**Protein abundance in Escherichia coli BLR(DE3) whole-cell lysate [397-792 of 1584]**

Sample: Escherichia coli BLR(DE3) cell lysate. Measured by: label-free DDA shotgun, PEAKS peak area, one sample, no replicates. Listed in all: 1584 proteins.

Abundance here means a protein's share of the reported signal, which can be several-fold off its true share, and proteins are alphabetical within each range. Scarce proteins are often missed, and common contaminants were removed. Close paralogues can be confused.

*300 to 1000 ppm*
glutathione synthetase (gshB)
oligopeptidase A (prlC)

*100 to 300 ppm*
malate synthase A (aceB)
multidrug efflux RND transporter permease subunit (acrB)
D-allose-binding periplasmic protein (alsB)
adenine phosphoribosyltransferase (apt)
response regulator in two-component regulatory system with ArcB or CpxA (arcA)
N-acetyl-gamma-glutamylphosphate reductase NAD(P)-binding (argC)
ornithine carbamoyltransferase 1 (argI)
undecaprenyl phosphate-L-Ara4FN transferase (arnC)
3-phosphoshikimate 1-carboxyvinyltransferase (aroA)
chorismate synthase (aroC)
3-deoxy-D-arabino-heptulosonate-7-phosphate synthase tyrosine-repressible (aroF)
asparagine synthetase B (asnB)
F1 sector of membrane-bound ATP synthase epsilon subunit (atpC)
F0 sector of membrane-bound ATP synthase subunit b (atpF)
F1 sector of membrane-bound ATP synthase delta subunit (atpH)
BamABCDE complex OM biogenesis lipoprotein (bamB)
BamABCDE complex OM biogenesis lipoprotein (bamC)
response regulator in two-component regulatory system with BasS (basR)
betaine-aldehyde dehydrogenase (betB)
beta-D-glucoside glucohydrolase periplasmic (bglX)
T7 DNA-directed RNA polymerase (CP020368.1_prot_ARH96486.1_705)
3' 5' cAMP phosphodiesterase (cpdA)
2' 3'-cyclic-nucleotide 2'-phosphodiesterase (cpdB)
response regulator in two-component regulatory system with CpxA (cpxR)
cold-shock protein CspE (cspE)
periplasmic copper- and silver-binding protein (cusF)
cytochrome bd-I ubiquinol oxidase subunit 1 (cydA)
N-acetylserine-responsive cysteine regulon transcriptional activator (cysB)
serine acetyltransferase (cysE)
phosphoadenosine phosphosulfate reductase (cysH)
cysteine synthase B (O-acetylserine sulfhydrolase B) (cysM)
sulfate adenylyltransferase subunit 1 (cysN)
cysteine--tRNA ligase (cysS)
cell division protein that binds to the septal ring (damX)
4-hydroxy-tetrahydrodipicolinate reductase (dapB)
N-succinyl-diaminopimelate deacylase (dapE)
putative lipoprotein (dcrB)
D-alanine--D-alanine ligase A (ddlA)
D-alanine--D-alanine ligase (ddlB)
dihydroxyacetone kinase PTS-dependent dihydroxyacetone-binding subunit (dhaK)
D-lactate dehydrogenase FAD-binding NADH independent (dld)
periplasmic protein disulfide isomerase I (dsbA)
protein disulfide isomerase II (dsbC)
1-deoxy-D-xylulose-5-phosphate synthase (dxs)
ecotin (eco)
deferrochelatase/peroxidase EfeB (efeB)
isoprenoid biosynthesis protein with amidotransferase-like domain (elbB)
lipid A phosphoethanolamine transferase (eptA)
membrane-associated 16S rRNA-binding GTPase (era)
iron-sulfur cluster insertion protein ErpA (erpA)
fructose-1 6-bisphosphatase I (fbp)
fdx
TonB-dependent siderophore receptor (fepA)
Signal Recognition Particle (SRP) component with 4.5S RNA (ffs) (ffh)
global DNA-binding transcriptional dual regulator (fis)
dihydrofolate reductase (folA)
bifunctional methylenetetrahydrofolate dehydrogenase/methenyltetrahydrofolate cyclohydrolase (folD)
NAD(P)H-flavin reductase (fre)
S-(hydroxymethyl)glutathione dehydrogenase (frmA)
ferritin iron storage protein (cytoplasmic) (ftnA)
Signal Recognition Particle (SRP) receptor (ftsY)
glyoxylate/hydroxypyruvate reductase A (ghrA)
glyoxylate/hydroxypyruvate reductase B (ghrB)
malate synthase G (glcB)
phosphoglucosamine mutase (glmM)
fused N-acetyl glucosamine-1-phosphate uridyltransferase/glucosamine-1-phosphate acetyl transferase (glmU)
regulatory protein P-II for glutamine synthetase (glnB)
anaerobic sn-glycerol-3-phosphate dehydrogenase large FAD/NAD(P)-binding subunit (glpA)
glycerol facilitator (glpF)
sn-glycerol-3-phosphate transporter (glpT)
glutamate synthase 4Fe-4S protein small subunit (gltD)
D-sedoheptulose 7-phosphate isomerase (gmhA)
D-gluconate inducible gluconate regulon transcriptional repressor (gntR)
glutathione oxidoreductase (gor)
phosphoglycero mutase III cofactor-independent (gpmM)
glutaredoxin-4 (grxD)
glutathione periplasmic binding protein ABC superfamily transporter (gsiB)
glutathionine S-transferase (gstA)
glutathione S-transferase (gstB)
guanosine monophosphate reductase (guaC)
delta-aminolevulinic acid dehydratase (hemB)
GTPase stimulated by 50S subunit binding (hflX)
purine nucleoside phosphoramidase dadA activatorprotein (hinT)
histidinol-phosphate aminotransferase (hisC)
bifunctional histidinal dehydrogenase/ histidinoldehydrogenase (hisD)
imidazole glycerol phosphate synthase catalytic subunit with HisH (hisF)
ATP phosphoribosyltransferase (hisG)
imidazole glycerol phosphate synthase glutamine amidotransferase subunit with HisF (hisH)
fused heptose 7-phosphate kinase/heptose 1-phosphate adenyltransferase (hldE)
ribosome hibernation promoting factor HPF (hpf)
hypoxanthine phosphoribosyltransferase (hpt)
ATP-dependent helicase (hrpA)
acetolactate synthase 2 catalytic subunit (ilvG)
acetolactate synthase 3 large subunit (ilvI)
FeS cluster assembly protein (iscA)
4-hydroxy-3-methylbut-2-enyl diphosphate reductase (ispH)
3-deoxy-manno-octulosonate cytidylyltransferase (kdsB)
L D-transpeptidase linking Lpp to murein (ldtB)
transcriptional repressor of SOS regulon (lexA)
lipoate synthase (lipA)
outer membrane lipoprotein carrier protein LolA (lolA)
murein lipoprotein (lpp)
UDP-N-acetylglucosamine acetyltransferase (lpxA)
UDP-3-O-(3-hydroxymyristoyl)glucosamine N-acyltransferase (lpxD)
L-allo-threonine aldolase PLP-dependent (ltaE)
malate dehydrogenase (decarboxylating NAD-requiring) (malic enzyme) (maeA)
maltose ABC transporter ATPase (malK)
maltose regulon periplasmic protein (malM)
mannose-6-phosphate isomerase (manA)
homocysteine-N5-methyltetrahydrofolate transmethylase B12-dependent (metH)
tRNA (N6-isopentenyl adenosine(37)-C2)-methylthiotransferase MiaB (miaB)
cell division topological specificity factor (minE)
ABC transporter maintaining OM lipid asymmetry anchored periplasmic binding protein (mlaD)
tRNA(Gln Lys Glu) U34 2-thiouridylase first step in mnm(5)-s(2)U34-tRNA synthesis (mnmA)
tRNA uridine-5-carboxymethylaminomethyl(34) synthesis enzyme MnmG (mnmG)
antiporter inner membrane protein (mrp)
lipid A export ATP-binding/permease MsbA (msbA)
methionine sulfoxide reductase A (msrA)
free methionine-(R)-sulfoxide reductase (msrC)
mannitol-specific PTS enzyme: IIA IIB and IIC components (mtlA)
5'-methylthioadenosine/S-adenosylhomocysteine nucleosidase (mtn)
chromosome condensin MukBEF ATPase and DNA-binding subunit (mukB)
UDP-N-acetylmuramate--L-alanine ligase (murC)
UDP-N-acetylmuramoyl-L-alanine--D-glutamate ligase (murD)
UDP-N-acetylmuramoyl-L-alanyl-D-glutamate--2 6-diaminopimelate ligase (murE)
response regulator in two-component regulatory system with NarX (or NarQ) (narL)
respiratory NADH dehydrogenase 2/cupric reductase (ndh)
chromate reductase quinone reductase FMN-linked (nemA)
dihydropteridine reductase NAD(P)H-dependent oxygen-insensitive (nfsB)
ribonucleoside-diphosphate reductase 1 beta subunit ferritin-like protein (nrdB)
NADH:ubiquinone oxidoreductase chain B (nuoB)
NADH:ubiquinone oxidoreductase chain E (nuoE)
transcription antitermination protein (nusB)
osmoregulated periplasmic glucan (OPG) biosynthesis periplasmic protein (opgD)
osmoregulated periplasmic glucan (OPG) biosynthesis periplasmic protein (opgG)
3-methyl-2-oxobutanoate hydroxymethyltransferase (panB)
aspartate 1-decarboxylase (panD)
DNA topoisomerase IV subunit A (parC)
erythronate-4-phosphate dehydrogenase (pdxB)
pyridoxine 5'-phosphate synthase (pdxJ)
proline aminopeptidase P II (pepP)
6-phosphofructokinase I (pfkA)
chorismate mutase and prephenate dehydratase P-protein (pheA)
response regulator in two-component regulatory system with PhoQ (phoP)
putative antibiotic peptide MccB17 maturation peptidase (pmbA)
pyridine nucleotide transhydrogenase beta subunit (pntB)
5' to 3' DNA polymerase and 3' to 5'/5' to 3' exonuclease (polA)
peptide chain release factor RF-1 (prfA)
N5-glutamine methyltransferase (prmB)
glutamate 5-kinase (proB)
regulatory protein for phage-shock-protein operon (pspA)
thiosulfate:cyanide sulfurtransferase (rhodanese) (pspE)
amidophosphoribosyltransferase (purF)
5-(carboxyamino)imidazole ribonucleotide synthase (purK)
phosphoribosylglycinamide formyltransferase 1 (purN)
formyltetrahydrofolate hydrolase (purU)
dihydroorotase (pyrC)
RNA polymerase-associated protein RapA (rapA)
transcription antitermination protein (rfaH)
glucose-1-phosphate thymidylyltransferase (rfbA)
dTDP-4-deoxyrhamnose-3 5-epimerase (rfbC)
riboflavin synthase alpha subunit (ribC)
16S rRNA processing protein (rimM)
ribosome maturation factor for 30S subunits (rimP)
23S rRNA mG2251 2'-O-ribose methyltransferase SAM-dependent (rlmB)
23S rRNA m(5)C1962 methyltransferase SAM-dependent (rlmI)
23S rRNA m(6)A2030 methyltransferase SAM-dependent (rlmJ)
fused 23S rRNA m(2)G2445 and m(7)G2069 methyltransferase SAM-dependent (rlmL)
MreB assembly cytoskeletal protein (rodZ)
D-ribulose-5-phosphate 3-epimerase (rpe)
ribonuclease PH (rph)
ribose 5-phosphate isomerase constitutive (rpiA)
ribonuclease E (RNase E) inhibitor protein (rraA)
ribosome silencing factor RsfS (rsfS)
ribosome small subunit-dependent GTPase A (rsgA)
ribosomal RNA small subunit methyltransferase H (rsmH)
16S rRNA pseudouridine(516) synthase (rsuA)
protein translocase subunit SecF (secF)
preprotein translocase membrane subunit (secY)
selenophosphate synthase (selD)
negative modulator of initiation of replication (seqA)
global transcriptional regulator (slyA)
agmatinase (speB)
S-adenosylmethionine decarboxylase (speD)
bifunctional (p)ppGpp synthetase II/ guanosine-3' 5'-bis pyrophosphate 3'-pyrophosphohydrolase (spoT)
D-arabinose 5-phosphate isomerase (srlQ)
ATP-dependent RNA helicase (srmB)
single-stranded DNA-binding protein (ssb)
3-mercaptopyruvate sulfurtransferase (sseA)
tRNA 4-thiouridine(8) synthase ThiI (thiI)
thymidylate synthetase (thyA)
putative peptidase (tldD)
transport channel (tolC)
tRNA mC32 mU32 2\'-O-methyltransferase SAM-dependent (trmJ)
bifunctional indole-3-glycerol phosphate synthase/phosphoribosylanthranilate isomerase (trpC)
bifunctional glutamine amidotransferase/anthranilate phosphoribosyltransferase (trpD)
tRNA pseudouridine(55) synthase TruB (truB)
tRNA 2-thiocytidine biosynthesis protein (ttcA)
2-octaprenylphenol hydroxylase FAD-dependent (ubiI)
sn-glycerol-3-phosphate-binding periplasmic protein UgpB (ugpB)
uracil phosphoribosyltransferase (upp)
putative semialdehyde dehydrogenase (usg)
universal stress protein E (uspE)
universal stress protein F (uspF)
putative transporter subunit of ABC superfamily: ATP-binding component (uup)
mannonate hydrolase (uxuA)
putative regulatory subunit for GalU (wcaN)
regulator of length of O-antigen component of lipopolysaccharide chains (wzzB)
exonuclease III (xthA)
putative uncharacterized protein YaeH (yaeH)
putative uncharacterized protein YaiE (yaiE)
preprotein translocase subunit YajC (yajC)
PhoH-like heat shock protein (ybeZ)
NIF3 family metal-binding protein (ybgI)
DNA-binding protein YbiB (ybiB)
dehydrogenase (ybiC)
ribosomal protein S12 methylthiotransferase accessory factor YcaO (ycaO)
putative metal-binding enzyme (ycbL)
6-N-hydroxylaminopurine detoxification oxidoreductase (ycbX)
putative uncharacterized protein YceD (yceD)
putative uncharacterized protein YcfP (ycfP)
putative EmrKY-TolC system oxoacyl-(acyl carrier protein) reductase (yciK)
putative Ser-type periplasmic non-aryl sulfatase (ydeN)
putative uncharacterized protein YdgA (ydgA)
putative oxidoreductase (ydgJ)
putative oxidoreductase (ydjA)
putative uncharacterized protein YdjN (ydjN)
D-hexose-6-phosphate epimerase-like protein (yeaD)
putative uncharacterized protein YebC (yebC)
putative uncharacterized protein YecA (yecA)
isochorismatase family protein (yecD)
putative epimerase (yeeZ)
putative peptidase (yegQ)
elongation factor P-like protein (yeiP)
putative uncharacterized protein YfcL (yfcL)
putative anti-RcsB factor (yfgM)
putative uncharacterized protein YgdH (ygdH)
iron-sulfur cluster repair protein plumbagin resistance (ygfZ)
protein that protects iron-sulfur proteins against oxidative damage (yggX)
ATP-Grasp family ATPase (ygiC)
hydrogen peroxide and cadmium resistance periplasmic protein (ygiW)
RNA binding protein associated with pre-50S ribosomal subunits (yhbY)
putative uncharacterized protein YhcB (yhcB)
putative transcriptional accessory protein (yhgF)
barrier effect co-colonization resistance factor (yiaF)
putative uncharacterized protein YicC (yicC)
sugar phosphate phosphatase (yidA)
membrane protein insertase (yidC)
putative uncharacterized protein YifE (yifE)
cell division GTP-binding protein (yihA)
putative uncharacterized protein YncE (yncE)
fructosamine kinase family protein (yniA)
CopC family protein (yobA)
putative uncharacterized protein YqgE (yqgE)

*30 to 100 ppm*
N-acetylmuramoyl-L-alanine amidase (amiC)
AMP nucleosidase (amn)
undecaprenyl phosphate-alpha-L-ara4FN deformylase (arnD)
3-dehydroquinate synthase (aroB)
dehydroshikimate reductase NAD(P)-binding (aroE)
cytosine/isoguanine deaminase (codA)
sigma factor-binding protein Crl (crl)
cold-shock protein CspD (cspD)
copper/silver efflux system membrane fusion protein (cusB)
soluble cytochrome b562 (cybC)
sulfate adenylyltransferase subunit 2 (cysD)
siroheme synthase (cysG)
3'(2') 5'-bisphosphate nucleotidase CysQ (cysQ)
D-amino acid dehydrogenase (dadA)
dipeptidyl carboxypeptidase II (dcp)
serine endoprotease periplasmic (degQ)
chromosomal replication initiator protein DnaA DNA-binding transcriptional dual regulator (dnaA)
Fe-binding and storage protein (dps)
deoxyuridine 5'-triphosphate nucleotidohydrolase (dut)
multidrug efflux system (emrA)
bifunctional folylpolyglutamate synthase/ dihydrofolate synthase (folC)
D-erythro-7 8-dihydroneopterin triphosphate 2'-epimerase and dihydroneopterin aldolase (folX)
cell division protein FtsA (ftsA)
L-fucose isomerase (fucI)
L-fucose mutarotase (fucU)
galactose- and fucose-inducible galactose regulon transcriptional isorepressor (galS)
glycogen synthase (glgA)
glucose-1-phosphate adenylyltransferase (glgC)
glucokinase (glk)
sn-glycerol-3-phosphate dehydrogenase (anaerobic) membrane anchor subunit (glpB)
glycerol-3-phosphate dehydrogenase (NAD+) (gpsA)
glutaredoxin 2 (grxB)
glutamate--cysteine ligase (gshA)
uroporphyrinogen decarboxylase (hemE)
putative protoheme IX synthesis protein (hemY)
fused histidinol-phosphatase/imidazoleglycerol-phosphate dehydratase (hisB)
DNA methyltransferase M (hsdM)
heat shock protein Hsp33 (hslO)
peptidase component of the HslUV protease (hslV)
hydrogenase 2 large subunit (hybC)
transcriptional repressor (iclR)
isc operon transcriptional repressor (iscR)
2C-methyl-D-erythritol 2 4-cyclodiphosphate synthase (ispF)
KDG regulon transcriptional repressor (kdgR)
fermentative D-lactate dehydrogenase NAD-dependent (ldhA)
DNA ligase NAD(+)-dependent (ligA)
lipopolysaccharide export ABC transporter ATP-binding protein of the LptBFGC export complex (lptB)
4-alpha-glucanotransferase (amylomaltase) (malQ)
mannose-specific enzyme IID component of PTS (manZ)
dihydroxynaphthoic acid synthetase (menB)
bifunctional aspartokinase/homoserine dehydrogenase 2 (metL)
transcription-repair coupling factor (mfd)
magnesium transporter (mgtA)
ABC transporter maintaining OM lipid asymmetry ATP-binding protein (mlaF)
molybdopterin molybdenumtransferase MoeA (moeA)
transcriptional repressor of microcin B17 synthesis and multidrug efflux (mprA)
malate dehydrogenase FAD/NAD(P)-binding domain (mqo)
penicillin-binding protein 1a murein transglycosylase and transpeptidase (mrcA)
methionine sulfoxide reductase B (msrB)
chromosome condensin MukBEF MukE localization factor (mukE)
UDP-N-acetylmuramoyl-tripeptide--D-alanyl-D-alanine ligase (murF)
NAD kinase (nadK)
N-acetylglucosamine-6-phosphate deacetylase (nagA)
beta N-acetyl-glucosaminidase (nagZ)
peptidoglycan-associated outer membrane lipoprotein (pal)
pantoate--beta-alanine ligase (panC)
DNA topoisomerase IV subunit B (parE)
pyridoxamine kinase (pdxY)
6-phosphofructokinase II (pfkB)
spermidine/putrescine-binding periplasmic protein (potD)
peptidyl-prolyl cis-trans isomerase C (rotamase C) (ppiC)
peptide chain release factor RF-2 (prfB)
pyrroline-5-carboxylate reductase (proC)
phosphatidylserine decarboxylase (psd)
periplasmic phosphate binding protein high-affinity (pstS)
protease III (ptrA)
sugar-specific enzyme IIA component of PTS (ptsN)
orotidine 5'-phosphate decarboxylase (pyrF)
tRNA preQ1(34) S-adenosylmethionine ribosyltransferase-isomerase QueA (queA)
dITP/XTP pyrophosphatase (rdgB)
dTDP-glucose 4 6 dehydratase NAD(P)-binding (rfbB)
ribonucleoside hydrolase RihC (rihC)
23S rRNA U2552 2'-O-ribose methyltransferase SAM-dependent (rlmE)
dual specificity 23S rRNA m(2)A2503 tRNA m(2)A37methyltransferase SAM-dependent (rlmN)
23S rRNA pseudouridine(955 2504 2580) synthase (rluC)
23S rRNA pseudouridine(1911 1915 1917) synthase (rluD)
ribonuclease G (rng)
regulator of nucleoside diphosphate kinase (rnk)
anti-sigma E factor binds RseA (rseB)
ribosomal RNA small subunit methyltransferase A (rsmA)
16S rRNA m(5)C967 methyltransferase SAM-dependent (rsmB)
16S rRNA m(2)G1207 methyltransferase SAM-dependent (rsmC)
L-serine dehydratase 1 (sdaA)
preprotein translocase membrane subunit (secG)
N-methyl-L-tryptophan oxidase (solA)
polyamine aminopropyltransferase (speE)
protease IV (signal peptide peptidase) (sppA)
ClpXP protease specificity enhancing factor (sspB)
putative NADP(H)-dependent aldo-keto reductase (tas)
bifunctional hydroxy-methylpyrimidine kinase/ hydroxy-phosphomethylpyrimidine kinase (thiD)
hydoxyethylthiazole kinase (thiM)
thymidylate kinase (tmk)
membrane spanning protein in TolA-TolQ-TolR complex (tolQ)
component I of anthranilate synthase (trpE)
tRNA(ANN) t(6)A37 threonylcarbamoyladenosine modification protein (tsaC)
nucleoside-specific channel-forming protein Tsx (tsx)
bifunctional 3-demethylubiquinone-9 3-methyltransferase/ 2-octaprenyl-6-hydroxy phenol methylase (ubiG)
UMP phosphatase (umpH)
bifunctional UDP-sugar hydrolase/5'-nucleotidase (ushA)
UDP-N-acetyl glucosamine-2-epimerase (wecB)
TDP-Fuc4NAc:lipidIIFuc4NAc transferase (wecF)
putative uncharacterized protein YajG (yajG)
ribosome-associated protein (ybcJ)
putative uncharacterized protein YbeD (ybeD)
CoA-binding protein (yccU)
redox enzyme maturation protein (REMP) chaperone for YcdX (ycdY)
m(7)GTP pyrophosphatase (yceF)
putative uncharacterized protein YceH (yceH)
secreted protein (yceI)
putative DNase (ycfH)
putative isomerase/hydrolase (ycgM)
putative sulfur relay protein (ychN)
global regulator of transcription (yciT)
putative uncharacterized protein YdcH (ydcH)
putative FAD-linked oxidoreductase (ydiJ)
putative uncharacterized protein YecJ (yecJ)
putative uncharacterized protein YejG (yejG)
porphyrinogen oxidase cytoplasmic (yfeX)
putative methyltransferase (yfiF)
inorganic triphosphatase (ygiF)
putative acyl-CoA transferase (yhbS)
putative transporter subunit of ABC superfamily: ATP-binding component (yheS)
putative oxidoreductase (yhhX)
putative periplasmic M16 family chaperone (yhjJ)
activator of Der GTPase (yihI)
ribosome-associated UPF0307 family protein (yjgA)
GTP-binding protein putative GTPase (yjiA)
2-deoxyglucose-6-P phosphatase (yniC)
aldehyde reductase NADPH-dependent (yqhD)
outer membrane lipoprotein (yraP)